## Protein abundance in mouse hippocampus pooled from sham-operated and 2 h focal cerebral ischemia animals [1-507 of 4058]

Hippocampi were collected from mice given either a sham operation or permanent focal cerebral ischemia, induced by threading a coated filament through the carotid arteries to block the middle cerebral artery, and were harvested 2 h after occlusion. Each group's tissue was combined from many animals, lysed in urea, digested and labelled with isobaric tags. This page ranks proteins across all labelled channels together, so it describes hippocampal tissue in general, not either condition alone.

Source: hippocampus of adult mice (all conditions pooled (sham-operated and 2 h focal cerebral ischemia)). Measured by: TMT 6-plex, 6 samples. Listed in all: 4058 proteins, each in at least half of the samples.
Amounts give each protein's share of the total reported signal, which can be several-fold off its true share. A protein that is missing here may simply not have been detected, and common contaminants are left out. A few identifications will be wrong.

gene	name	share (%)
Sptan1	Spectrin alpha chain, non-erythrocytic 1	1.3
Sptbn1	Spectrin beta chain, non-erythrocytic 1	0.77
Dync1h1	Cytoplasmic dynein 1 heavy chain 1	0.52
Cltc	Clathrin heavy chain 1	0.5
Map2	Microtubule-associated protein 2	0.47
Actg1/Actb	Actin, cytoplasmic 2	0.47
Atp1a2	Sodium/potassium-transporting ATPase subunit alpha-2	0.47
Tuba1b	Tubulin alpha-1B chain	0.47
Hspa8	Heat shock cognate 71 kDa protein	0.39
Tubb4b	Tubulin beta-4B chain	0.38
Atp1a3	Sodium/potassium-transporting ATPase subunit alpha-3	0.37
Pkm	Pyruvate kinase PKM	0.37
Dnm1	Dynamin-1	0.35
Hk1	Hexokinase-1	0.34
Aldoa	Fructose-bisphosphate aldolase A	0.33
Syn1	Synapsin-1	0.33
Atp5f1a	ATP synthase F(1) complex subunit alpha, mitochondrial	0.33
Map1b	Microtubule-associated protein 1B	0.32
Hsp90aa1	Heat shock protein HSP 90-alpha	0.31
Map1a	Microtubule-associated protein 1A	0.31
Dpysl2	Dihydropyrimidinase-related protein 2	0.29
Plec	Plectin	0.29
Nsf	Vesicle-fusing ATPase	0.29
Ywhae	14-3-3 protein epsilon	0.28
Ank2	Ankyrin-2	0.28
Pgk1	Phosphoglycerate kinase 1	0.27
Cnp	2',3'-cyclic-nucleotide 3'-phosphodiesterase	0.27
Eno1	Alpha-enolase	0.27
Nefm	Neurofilament medium polypeptide	0.26
Mdh1	Malate dehydrogenase, cytoplasmic	0.26
Myh10	Myosin-10	0.26
Ywhaz	14-3-3 protein zeta/delta	0.26
Pygb	Glycogen phosphorylase, brain form	0.25
Camk2a	Calcium/calmodulin-dependent protein kinase type II subunit alpha	0.25
Atp5f1b	ATP synthase F(1) complex catalytic subunit beta, mitochondrial	0.25
Ap2b1	AP-2 complex subunit beta	0.25
Slc25a4	ADP/ATP translocase 1	0.24
Bsn	Protein bassoon	0.24
Gapdh	Glyceraldehyde-3-phosphate dehydrogenase	0.24
Ncam1	Neural cell adhesion molecule 1	0.24
Mdh2	Malate dehydrogenase, mitochondrial	0.23
Synj1	Synaptojanin-1	0.23
Aco2	Aconitate hydratase, mitochondrial	0.23
Cfl1	Cofilin-1	0.23
Stxbp1	Syntaxin-binding protein 1	0.22
Glul	Glutamine synthetase	0.22
Immt	MICOS complex subunit Mic60	0.22
Nefl	Neurofilament light polypeptide	0.22
Hspa4	Heat shock 70 kDa protein 4	0.21
Mbp	Myelin basic protein	0.21
Myo5a	Unconventional myosin-Va	0.21
Atp2b2	Plasma membrane calcium-transporting ATPase 2	0.21
Map6	Microtubule-associated protein 6	0.2
Hspd1	60 kDa heat shock protein, mitochondrial	0.2
Atp6v1c1	V-type proton ATPase subunit C 1	0.2
Pclo	Protein piccolo	0.2
Cntn1	Contactin-1	0.2
Syngap1	Ras/Rap GTPase-activating protein SynGAP	0.2
Vdac1	Non-selective voltage-gated ion channel VDAC1	0.2
Ckb	Creatine kinase B-type	0.19
Fasn	Fatty acid synthase	0.19
Atp2b1	Plasma membrane calcium-transporting ATPase 1	0.19
Cadps	Calcium-dependent secretion activator 1	0.19
Gpi	Glucose-6-phosphate isomerase	0.19
Gria2	Glutamate receptor 2	0.19
Atp6v1a	V-type proton ATPase catalytic subunit A	0.19
Ina	Alpha-internexin	0.19
Nckap1	Nck-associated protein 1	0.18
Dmxl2	DmX-like protein 2	0.18
Slc1a2	Excitatory amino acid transporter 2	0.18
Vcp	Transitional endoplasmic reticulum ATPase	0.18
Syt1	Synaptotagmin-1	0.18
Cs	Citrate synthase, mitochondrial	0.18
Ppia	Peptidyl-prolyl cis-trans isomerase A	0.17
Gpd2	Glycerol-3-phosphate dehydrogenase, mitochondrial	0.17
Atp2a2	Sarcoplasmic/endoplasmic reticulum calcium ATPase 2	0.17
Prkcg	Protein kinase C gamma type	0.17
Hsp90ab1	Heat shock protein HSP 90-beta	0.17
Actn1	Alpha-actinin-1	0.17
Uba1	Ubiquitin-like modifier-activating enzyme 1	0.17
Ap2a2	AP-2 complex subunit alpha-2	0.17
Ywhag	14-3-3 protein gamma	0.17
Atp6v0a1	V-type proton ATPase 116 kDa subunit a 1	0.17
Gnao1	Guanine nucleotide-binding protein G(o) subunit alpha	0.17
Plp1	Myelin proteolipid protein	0.17
Npepps	Puromycin-sensitive aminopeptidase	0.17
Idh3a	Isocitrate dehydrogenase [NAD] subunit alpha, mitochondrial	0.17
Atp1a1	Sodium/potassium-transporting ATPase subunit alpha-1	0.16
Ncdn	Neurochondrin	0.16
Hspa12a	Heat shock 70 kDa protein 12A	0.16
Sh3gl2	Endophilin-A1	0.16
Plcb1	1-phosphatidylinositol 4,5-bisphosphate phosphodiesterase beta-1	0.16
Ptk2b	Protein-tyrosine kinase 2-beta	0.16
Slc25a12	Electrogenic aspartate/glutamate antiporter SLC25A12, mitochondrial	0.16
Gprin1	G protein-regulated inducer of neurite outgrowth 1	0.16
Got2	Aspartate aminotransferase, mitochondrial	0.16
Eef2	Elongation factor 2	0.16
Pacsin1	Protein kinase C and casein kinase substrate in neurons protein 1	0.15
Crmp1	Dihydropyrimidinase-related protein 1	0.15
Gstm1	Glutathione S-transferase Mu 1	0.15
Hsph1	Heat shock protein 105 kDa	0.15
Eno2	Gamma-enolase	0.15
Ywhah	14-3-3 protein eta	0.15
Atp6v1e1	V-type proton ATPase subunit E 1	0.15
Macf1	Microtubule-actin cross-linking factor 1, isoforms 1/2/3/4	0.15
Erc2	ERC protein 2	0.15
Slc12a5	Solute carrier family 12 member 5	0.15
Tpi1	Triosephosphate isomerase	0.15
Calm3/Calm2/Calm1	Calmodulin-3	0.15
Ndufs1	NADH-ubiquinone oxidoreductase 75 kDa subunit, mitochondrial	0.15
Ppp3ca	Protein phosphatase 3 catalytic subunit alpha	0.15
Epb41l3	Band 4.1-like protein 3	0.15
Ap2a1	AP-2 complex subunit alpha-1	0.15
Got1	Aspartate aminotransferase, cytoplasmic	0.15
Sucla2	Succinate--CoA ligase [ADP-forming] subunit beta, mitochondrial	0.14
Dnm1l	Dynamin-1-like protein	0.14
Atp1b1	Sodium/potassium-transporting ATPase subunit beta-1	0.14
Cand1	Cullin-associated NEDD8-dissociated protein 1	0.14
Syn2	Synapsin-2	0.14
Uqcrc2	Cytochrome b-c1 complex subunit 2, mitochondrial	0.14
Snap91	Clathrin coat assembly protein AP180	0.14
Ogdh	2-oxoglutarate dehydrogenase complex component E1	0.14
Pfkm	ATP-dependent 6-phosphofructokinase, muscle type	0.14
Ywhaq	14-3-3 protein theta	0.14
Cyfip2	Cytoplasmic FMR1-interacting protein 2	0.13
Hnrnpa2b1	Heterogeneous nuclear ribonucleoproteins A2/B1	0.13
Rock2	Rho-associated protein kinase 2	0.13
Myh9	Myosin-9	0.13
Abat	4-aminobutyrate aminotransferase, mitochondrial	0.13
Opa1	Dynamin-like GTPase OPA1, mitochondrial	0.13
Eif4a2	Eukaryotic initiation factor 4A-II	0.13
Eef1a1	Elongation factor 1-alpha 1	0.13
Tln2	Talin-2	0.13
Srcin1	SRC kinase signaling inhibitor 1	0.13
Acat1	Acetyl-CoA acetyltransferase, mitochondrial	0.13
Rtn1	Reticulon-1	0.13
Fh	Fumarate hydratase, mitochondrial	0.13
Gpd1	Glycerol-3-phosphate dehydrogenase [NAD(+)], cytoplasmic	0.13
Gnb1	Guanine nucleotide-binding protein G(I)/G(S)/G(T) subunit beta-1	0.13
Bin1	Myc box-dependent-interacting protein 1	0.13
Ap2m1	AP-2 complex subunit mu	0.12
Actr3	Actin-related protein 3	0.12
Camk2b	Calcium/calmodulin-dependent protein kinase type II subunit beta	0.12
Calr	Calreticulin	0.12
Snap25	Synaptosomal-associated protein 25	0.12
Tppp	Tubulin polymerization-promoting protein	0.12
Atp6v1b2	V-type proton ATPase subunit B, brain isoform	0.12
Septin5	Septin-5	0.12
Hspa9	Stress-70 protein, mitochondrial	0.12
Coro1a	Coronin-1A	0.12
Mapt	Microtubule-associated protein tau	0.12
Basp1	Brain acid soluble protein 1	0.12
Vsnl1	Visinin-like protein 1	0.12
Pdhb	Pyruvate dehydrogenase E1 component subunit beta, mitochondrial	0.12
Cpne6	Copine-6	0.12
Tcp1	T-complex protein 1 subunit alpha	0.12
Gdi2	Rab GDP dissociation inhibitor beta	0.12
Nfasc	Neurofascin	0.12
Rps27a/Ubb/Ubc	Ubiquitin-ribosomal protein eS31 fusion protein	0.12
Pdha1	Pyruvate dehydrogenase E1 component subunit alpha, somatic form, mitochondrial	0.12
Stx1b	Syntaxin-1B	0.12
Oxr1	Oxidation resistance protein 1	0.12
Snca	Alpha-synuclein	0.12
Anxa6	Annexin A6	0.12
Pgam1	Phosphoglycerate mutase 1	0.12
Ckmt1	Creatine kinase U-type, mitochondrial	0.12
Camkv	CaM kinase-like vesicle-associated protein	0.11
Hspa4l	Heat shock 70 kDa protein 4L	0.11
Dbn1	Drebrin	0.11
Glud1	Glutamate dehydrogenase 1, mitochondrial	0.11
Tnr	Tenascin-R	0.11
Hspa5	Endoplasmic reticulum chaperone BiP	0.11
Tkt	Transketolase	0.11
Vdac2	Non-selective voltage-gated ion channel VDAC2	0.11
Stip1	Stress-induced-phosphoprotein 1	0.11
Stmn1	Stathmin	0.11
Septin7	Septin-7	0.11
Oxct1	Succinyl-CoA:3-ketoacid coenzyme A transferase 1, mitochondrial	0.11
Amph	Amphiphysin	0.11
Gfap	Glial fibrillary acidic protein	0.11
Ldhb	L-lactate dehydrogenase B chain	0.11
Pfkp	ATP-dependent 6-phosphofructokinase, platelet type	0.11
Hadha	Trifunctional enzyme subunit alpha, mitochondrial	0.11
Pdia3	Protein disulfide-isomerase A3	0.11
Sdha	Succinate dehydrogenase [ubiquinone] flavoprotein subunit, mitochondrial	0.11
Ryr2	Ryanodine receptor 2	0.11
Wdr1	WD repeat-containing protein 1	0.11
Epb41l1	Band 4.1-like protein 1	0.11
Atp5f1c	ATP synthase F(1) complex subunit gamma, mitochondrial	0.11
Ldha	L-lactate dehydrogenase A chain	0.1
Acsl6	Long-chain-fatty-acid--CoA ligase 6	0.1
Cct8	T-complex protein 1 subunit theta	0.1
Cct3	T-complex protein 1 subunit gamma	0.1
Ahcyl1	S-adenosylhomocysteine hydrolase-like protein 1	0.1
Lgi1	Leucine-rich glioma-inactivated protein 1	0.1
Aldoc	Fructose-bisphosphate aldolase C	0.1
Map4	Microtubule-associated protein 4	0.1
Crym	Ketimine reductase mu-crystallin	0.1
Slc25a3	Solute carrier family 25 member 3	0.1
Etfa	Electron transfer flavoprotein subunit alpha, mitochondrial	0.099
Aldh1l1	Cytosolic 10-formyltetrahydrofolate dehydrogenase	0.099
Dctn1	Dynactin subunit 1	0.099
Ppp3r1	Calcineurin subunit B type 1	0.098
Tubb2a	Tubulin beta-2A chain	0.098
Ckap5	Cytoskeleton-associated protein 5	0.098
Rab1a	Ras-related protein Rab-1A	0.098
Fscn1	Fascin	0.098
Canx	Calnexin	0.097
Ptprz1	Receptor-type tyrosine-protein phosphatase zeta	0.096
Add2	Beta-adducin	0.096
Septin3	Neuronal-specific septin-3	0.096
Gdi1	Rab GDP dissociation inhibitor alpha	0.095
Eef1a2	Elongation factor 1-alpha 2	0.095
Ppp2r1a	Serine/threonine-protein phosphatase 2A 65 kDa regulatory subunit A alpha isoform	0.095
Uqcrc1	Cytochrome b-c1 complex subunit 1, mitochondrial	0.095
Cox4i1	Cytochrome c oxidase subunit 4 isoform 1, mitochondrial	0.095
Sptb	Spectrin beta chain, erythrocytic	0.094
Hnrnpu	Heterogeneous nuclear ribonucleoprotein U	0.094
Dlat	Dihydrolipoyllysine-residue acetyltransferase component of pyruvate dehydrogenase complex, mitochondrial	0.094
Cap1	Adenylyl cyclase-associated protein 1	0.094
Napb	Beta-soluble NSF attachment protein	0.094
Aars1	Alanine--tRNA ligase, cytoplasmic	0.093
Prkce	Protein kinase C epsilon type	0.093
Ly6h	Lymphocyte antigen 6H	0.093
Dlg2	Disks large homolog 2	0.093
Syp	Synaptophysin	0.093
Vps35	Vacuolar protein sorting-associated protein 35	0.092
Dld	Dihydrolipoyl dehydrogenase, mitochondrial	0.092
Tufm	Elongation factor Tu, mitochondrial	0.091
Sod2	Superoxide dismutase [Mn], mitochondrial	0.091
Hba	Hemoglobin subunit alpha	0.091
Rab10	Ras-related protein Rab-10	0.091
H2bc4/H2bc9/H2bc18/…	Histone H2B type 1-C/E/G	0.091
Ctnna2	Catenin alpha-2	0.09
Ndufa10	NADH dehydrogenase [ubiquinone] 1 alpha subcomplex subunit 10, mitochondrial	0.09
Idh1	Isocitrate dehydrogenase [NADP] cytoplasmic	0.09
Vim	Vimentin	0.09
Hpca	Neuron-specific calcium-binding protein hippocalcin	0.089
Rab6a	Ras-related protein Rab-6A	0.089
Cct7	T-complex protein 1 subunit eta	0.089
Hspa2	Heat shock-related 70 kDa protein 2	0.089
Tpm3	Tropomyosin alpha-3 chain	0.088
Baiap2	BAR/IMD domain-containing adapter protein 2	0.087
Prdx6	Peroxiredoxin-6	0.087
Atp6v1h	V-type proton ATPase subunit H	0.087
Hbb-b1/Hbb-b2	Hemoglobin subunit beta-1	0.086
Cttn	Src substrate cortactin	0.086
Hspe1	10 kDa heat shock protein, mitochondrial	0.085
Slc8a2	Sodium/calcium exchanger 2	0.085
Cct5	T-complex protein 1 subunit epsilon	0.085
Hsp90b1	Endoplasmin	0.085
Slc25a22	Mitochondrial glutamate carrier 1	0.085
Septin6	Septin-6	0.084
Gls	Glutaminase kidney isoform, mitochondrial	0.084
Lrp1	Prolow-density lipoprotein receptor-related protein 1	0.084
Qdpr	Dihydropteridine reductase	0.083
H4c1	Histone H4	0.083
Dpysl3	Dihydropyrimidinase-related protein 3	0.083
Slc25a5	ADP/ATP translocase 2	0.083
Tagln3	Transgelin-3	0.083
Prxl2a	Peroxiredoxin-like 2A	0.083
Ncl	Nucleolin	0.082
Atp6v1d	V-type proton ATPase subunit D	0.082
Psma1	Proteasome subunit alpha type-1	0.082
Grin1	Glutamate receptor ionotropic, NMDA 1	0.081
Arpc1a	Actin-related protein 2/3 complex subunit 1A	0.081
Uchl1	Ubiquitin carboxyl-terminal hydrolase isozyme L1	0.081
Sirpa	Tyrosine-protein phosphatase non-receptor type substrate 1	0.081
Rtn4	Reticulon-4	0.081
Psd3	PH and SEC7 domain-containing protein 3	0.081
Aldh5a1	Succinate-semialdehyde dehydrogenase, mitochondrial	0.081
Kpnb1	Importin subunit beta-1	0.081
Cct4	T-complex protein 1 subunit delta	0.081
Gstm5	Glutathione S-transferase Mu 5	0.08
Clasp2	CLIP-associating protein 2	0.08
Atp5pb	ATP synthase peripheral stalk subunit b, mitochondrial	0.08
Atp6v0d1	V-type proton ATPase subunit d 1	0.08
Ndufv1	NADH dehydrogenase [ubiquinone] flavoprotein 1, mitochondrial	0.08
Gria1	Glutamate receptor 1	0.079
Gpd1l	Glycerol-3-phosphate dehydrogenase 1-like protein	0.078
Arf5	ADP-ribosylation factor 5	0.078
Sh3glb2	Endophilin-B2	0.078
Taldo1	Transaldolase	0.078
Nbea	Neurobeachin	0.077
Cox6c	Cytochrome c oxidase subunit 6C	0.077
Prkcb	Protein kinase C beta type	0.077
Acly	ATP-citrate synthase	0.077
P4hb	Protein disulfide-isomerase	0.076
Sbf1	Myotubularin-related protein 5	0.076
Rtn3	Reticulon-3	0.076
Hnrnpk	Heterogeneous nuclear ribonucleoprotein K	0.076
Sod1	Superoxide dismutase [Cu-Zn]	0.075
Napg	Gamma-soluble NSF attachment protein	0.075
Ctnnb1	Catenin beta-1	0.075
Ndrg2	Protein NDRG2	0.075
Eef1g	Elongation factor 1-gamma	0.075
Cox5b	Cytochrome c oxidase subunit 5B, mitochondrial	0.075
Aak1	AP2-associated protein kinase 1	0.074
Tf	Serotransferrin	0.074
Ncan	Neurocan core protein	0.074
Rasal1	RasGAP-activating-like protein 1	0.074
Rab7a	Ras-related protein Rab-7a	0.074
Pebp1	Phosphatidylethanolamine-binding protein 1	0.073
Gpm6a	Neuronal membrane glycoprotein M6-a	0.073
Vcl	Vinculin	0.073
Arpc2	Actin-related protein 2/3 complex subunit 2	0.073
Atp5pd	ATP synthase peripheral stalk subunit d, mitochondrial	0.073
Necap1	Adaptin ear-binding coat-associated protein 1	0.073
Rab3a	Ras-related protein Rab-3A	0.073
Epb41l2	Band 4.1-like protein 2	0.073
Slc3a2	Amino acid transporter heavy chain SLC3A2	0.073
Afg3l2	Mitochondrial inner membrane m-AAA protease component AFG3L2	0.073
Ppid	Peptidyl-prolyl cis-trans isomerase D	0.073
Dnm3	Dynamin-3	0.072
Sirt2	NAD-dependent protein deacetylase sirtuin-2	0.072
Mapre3	Microtubule-associated protein RP/EB family member 3	0.072
Dlg4	Disks large homolog 4	0.072
Brk1	Protein BRICK1	0.072
Cct2	T-complex protein 1 subunit beta	0.071
Ddx3x/D1Pas1	ATP-dependent RNA helicase DDX3X	0.071
Icam5	Intercellular adhesion molecule 5	0.071
Wdr7	WD repeat-containing protein 7	0.071
Negr1	Neuronal growth regulator 1	0.071
Ddx5	Probable ATP-dependent RNA helicase DDX5	0.071
Atp6v1f	V-type proton ATPase subunit F	0.071
Pi4ka	Phosphatidylinositol 4-kinase alpha	0.071
Ank3	Ankyrin-3	0.071
Usp5	Ubiquitin carboxyl-terminal hydrolase 5	0.07
Coro1c	Coronin-1C	0.07
Nrxn1	Neurexin-1	0.07
Mink1	Misshapen-like kinase 1	0.07
Nrgn	Neurogranin	0.07
Nme1	Nucleoside diphosphate kinase A	0.07
Gphn	Gephyrin	0.07
Ppfia3	Liprin-alpha-3	0.07
Cap2	Adenylyl cyclase-associated protein 2	0.07
Ran	GTP-binding nuclear protein Ran	0.07
Prps1	Ribose-phosphate pyrophosphokinase 1	0.07
Phb2	Prohibitin-2	0.069
Cycs	Cytochrome c, somatic	0.069
Idh3g	Isocitrate dehydrogenase [NAD] subunit gamma 1, mitochondrial	0.069
Pitpna	Phosphatidylinositol transfer protein alpha isoform	0.069
Dnaja2	DnaJ homolog subfamily A member 2	0.069
Rph3a	Rabphilin-3A	0.069
Uqcrfs1	Cytochrome b-c1 complex subunit Rieske, mitochondrial	0.069
Rufy3	Protein RUFY3	0.069
Hnrnpm	Heterogeneous nuclear ribonucleoprotein M	0.069
Lrpprc	Leucine-rich PPR motif-containing protein, mitochondrial	0.069
Myo18a	Unconventional myosin-XVIIIa	0.069
Cacna2d1	Voltage-dependent calcium channel subunit alpha-2/delta-1	0.068
Pafah1b1	Platelet-activating factor acetylhydrolase IB subunit beta	0.068
Rbmxl1	RNA binding motif protein, X-linked-like-1	0.068
Cldn11	Claudin-11	0.068
Prdx2	Peroxiredoxin-2	0.068
Calb1	Calbindin	0.067
Dpysl4	Dihydropyrimidinase-related protein 4	0.067
Pdcd6ip	Programmed cell death 6-interacting protein	0.067
Actn4	Alpha-actinin-4	0.066
Sv2b	Synaptic vesicle glycoprotein 2B	0.066
Add1	Alpha-adducin	0.066
Slc17a7	Vesicular glutamate transporter 1	0.066
Cct6a	T-complex protein 1 subunit zeta	0.066
Slc8a1	Sodium/calcium exchanger 1	0.066
Atp1b2	Sodium/potassium-transporting ATPase subunit beta-2	0.066
Map2k1	Dual specificity mitogen-activated protein kinase kinase 1	0.066
Atp8a1	Phospholipid-transporting ATPase IA	0.066
Dclk1	Serine/threonine-protein kinase DCLK1	0.066
Stx1a	Syntaxin-1A	0.066
Mapk1	Mitogen-activated protein kinase 1	0.066
Clta	Clathrin light chain A	0.065
Prdx1	Peroxiredoxin-1	0.065
Clip1	CAP-Gly domain-containing linker protein 1	0.065
Rab2a	Ras-related protein Rab-2A	0.065
Tmod2	Tropomodulin-2	0.065
Dpp6	A-type potassium channel modulatory protein DPP6	0.064
Vapb	Vesicle-associated membrane protein-associated protein B	0.064
Eps15l1	Epidermal growth factor receptor substrate 15-like 1	0.064
Kif5b	Kinesin-1 heavy chain	0.064
Phb1	Prohibitin 1	0.064
Tubb3	Tubulin beta-3 chain	0.063
Slc6a11	Sodium- and chloride-dependent GABA transporter 3	0.063
Dlgap1	Disks large-associated protein 1	0.063
Me1	NADP-dependent malic enzyme	0.063
Kcnab2	Voltage-gated potassium channel subunit beta-2	0.063
Pgm1	Phosphoglucomutase-1	0.063
Psmd1	26S proteasome non-ATPase regulatory subunit 1	0.063
Sv2a	Synaptic vesicle glycoprotein 2A	0.063
Tomm70	Mitochondrial import receptor subunit TOM70	0.063
Ezr	Ezrin	0.062
Nptn	Neuroplastin	0.062
Slc1a3	Excitatory amino acid transporter 1	0.062
Ola1	Obg-like ATPase 1	0.062
Farsb	Phenylalanine--tRNA ligase beta subunit	0.062
Tpp2	Tripeptidyl-peptidase 2	0.062
Dstn	Destrin	0.062
Pura	Transcriptional activator protein Pur-alpha	0.061
Myef2	Myelin expression factor 2	0.061
Rplp0	Large ribosomal subunit protein uL10	0.061
Ppp2ca	Serine/threonine-protein phosphatase 2A catalytic subunit alpha isoform	0.061
Rala	Ras-related protein Ral-A	0.061
Ntm	Neurotrimin	0.061
Pc	Pyruvate carboxylase, mitochondrial	0.061
Khsrp	Far upstream element-binding protein 2	0.061
Pde2a	cGMP-dependent 3',5'-cyclic phosphodiesterase	0.06
Atp5po	ATP synthase peripheral stalk subunit OSCP, mitochondrial	0.06
Cox5a	Cytochrome c oxidase subunit 5A, mitochondrial	0.06
Dync1li1	Cytoplasmic dynein 1 light intermediate chain 1	0.06
Ehd3	EH domain-containing protein 3	0.06
Park7	Parkinson disease protein 7 homolog	0.06
Prkacb	cAMP-dependent protein kinase catalytic subunit beta	0.06
Capzb	F-actin-capping protein subunit beta	0.059
Kif21a	Kinesin-like protein KIF21A	0.059
Prdx5	Peroxiredoxin-5, mitochondrial	0.059
Gad2	Glutamate decarboxylase 2	0.059
Lrrc7	Leucine-rich repeat-containing protein 7	0.059
Hspa1a	Heat shock 70 kDa protein 1A	0.059
Rap1b	Ras-related protein Rap-1b	0.059
Ap3b2	AP-3 complex subunit beta-2	0.059
Nrcam	Neuronal cell adhesion molecule	0.059
Pfn1	Profilin-1	0.059
Ndufa9	NADH dehydrogenase [ubiquinone] 1 alpha subcomplex subunit 9, mitochondrial	0.059
Rps19	Small ribosomal subunit protein eS19	0.059
Ppp1r9b	Neurabin-2	0.058
Vapa	Vesicle-associated membrane protein-associated protein A	0.058
Kif2a	Kinesin-like protein KIF2A	0.058
Dpysl5	Dihydropyrimidinase-related protein 5	0.058
Vdac3	Non-selective voltage-gated ion channel VDAC3	0.058
Lgalsl	Galectin-related protein	0.058
Gpm6b	Neuronal membrane glycoprotein M6-b	0.058
L1cam	Neural cell adhesion molecule L1	0.057
Tubb4a	Tubulin beta-4A chain	0.057
Nebl	LIM zinc-binding domain-containing Nebulette	0.057
Ndufs2	NADH dehydrogenase [ubiquinone] iron-sulfur protein 2, mitochondrial	0.057
Ap3d1	AP-3 complex subunit delta-1	0.057
Arpc4	Actin-related protein 2/3 complex subunit 4	0.057
Rab3c	Ras-related protein Rab-3C	0.057
Kalrn	Kalirin	0.057
Kif5c	Kinesin heavy chain isoform 5C	0.057
Dgkb	Diacylglycerol kinase beta	0.057
Actn2	Alpha-actinin-2	0.057
Lsamp	Limbic system-associated membrane protein	0.057
Phyhip	Phytanoyl-CoA hydroxylase-interacting protein	0.057
Lasp1	LIM and SH3 domain protein 1	0.056
Ppp2r2a	Serine/threonine-protein phosphatase 2A 55 kDa regulatory subunit B alpha isoform	0.056
Capza2	F-actin-capping protein subunit alpha-2	0.056
Kif1a	Kinesin-like protein KIF1A	0.056
Letm1	Mitochondrial proton/calcium exchanger protein	0.056
Calb2	Calretinin	0.056
Madd	MAP kinase-activating death domain protein	0.056
Rps2	Small ribosomal subunit protein uS5	0.055
Cyc1	Cytochrome c1, heme protein, mitochondrial	0.055
Eprs1	Bifunctional glutamate/proline--tRNA ligase	0.055
Mobp	Myelin-associated oligodendrocyte basic protein	0.055
Flot1	Flotillin-1	0.055
Tpm1	Tropomyosin alpha-1 chain	0.055
Eif3a	Eukaryotic translation initiation factor 3 subunit A	0.055
Actr2	Actin-related protein 2	0.055
Homer1	Homer protein homolog 1	0.054
Lmna	Prelamin-A/C	0.054
Gja1	Gap junction alpha-1 protein	0.054
Pip4k2b	Phosphatidylinositol 5-phosphate 4-kinase type-2 beta	0.054
Ddah1	N(G),N(G)-dimethylarginine dimethylaminohydrolase 1	0.054
Lap3	Cytosol aminopeptidase	0.054
Crk	Adapter molecule crk	0.054
Npm1	Nucleophosmin	0.054
Cntnap1	Contactin-associated protein 1	0.053
Mtco2	Cytochrome c oxidase subunit 2	0.053
Hyou1	Hypoxia up-regulated protein 1	0.053
Pcmt1	Protein-L-isoaspartate(D-aspartate) O-methyltransferase	0.053
Gsn	Gelsolin	0.053
Plxna4	Plexin-A4	0.053
Gnaq	Guanine nucleotide-binding protein G(q) subunit alpha	0.053
Etfb	Electron transfer flavoprotein subunit beta	0.053
Hnrnpa3	Heterogeneous nuclear ribonucleoprotein A3	0.053
Arcn1	Coatomer subunit delta	0.053
Aldh6a1	Methylmalonate-semialdehyde/malonate-semialdehyde dehydrogenase [acylating], mitochondrial	0.053
Ppa2	Inorganic pyrophosphatase 2, mitochondrial	0.053
Ddb1	DNA damage-binding protein 1	0.052
Rab11b	Ras-related protein Rab-11B	0.052
Mthfd1	C-1-tetrahydrofolate synthase, cytoplasmic	0.052
Cul3	Cullin-3	0.052
Rad23b	UV excision repair protein RAD23 homolog B	0.052
Ndufa2	NADH dehydrogenase [ubiquinone] 1 alpha subcomplex subunit 2	0.052
Bcan	Brevican core protein	0.052
Ndufa4	Cytochrome c oxidase subunit NDUFA4	0.052
Pak1	Serine/threonine-protein kinase PAK 1	0.052
Gap43	Neuromodulin	0.052
Psap	Prosaposin	0.052
Sncb	Beta-synuclein	0.051
Scrn1	Secernin-1	0.051
Phf24	PHD finger protein 24	0.051
Cyrib	CYFIP-related Rac1 interactor B	0.051
Pfn2	Profilin-2	0.051
Ca2	Carbonic anhydrase 2	0.051
Nherf1	Na(+)/H(+) exchange regulatory cofactor NHE-RF1	0.051
Gda	Guanine deaminase	0.051
Mtcl3	Microtubule cross-linking factor 3	0.051
Idh2	Isocitrate dehydrogenase [NADP], mitochondrial	0.051
Lmnb1	Lamin-B1	0.051
Caskin1	Caskin-1	0.051
Prkca	Protein kinase C alpha type	0.05
Chchd3	MICOS complex subunit Mic19	0.05
Suclg1	Succinate--CoA ligase [ADP/GDP-forming] subunit alpha, mitochondrial	0.05
Ndufa12	NADH dehydrogenase [ubiquinone] 1 alpha subcomplex subunit 12	0.05
Huwe1	E3 ubiquitin-protein ligase HUWE1	0.05
Sgip1	SH3-containing GRB2-like protein 3-interacting protein 1	0.05
Ube2o	(E3-independent) E2 ubiquitin-conjugating enzyme UBE2O	0.05

The top of the list is dominated by the neuronal cytoskeleton (spectrins, tubulins, actin, MAP2, MAP1A/B, neurofilaments) and by synaptic vesicle machinery such as synapsin-1, dynamin-1, NSF, Munc18-1 (Stxbp1) and bassoon. Both the astrocytic (Atp1a2) and neuronal (Atp1a3) sodium pump alpha subunits rank highly, alongside glycolytic enzymes, glutamine synthetase and the myelin proteins CNP and MBP, as expected for a mixed brain tissue. The labelled channels derive from only two pooled lysates, one per condition, so they are repeat measurements of the pools rather than independent animals.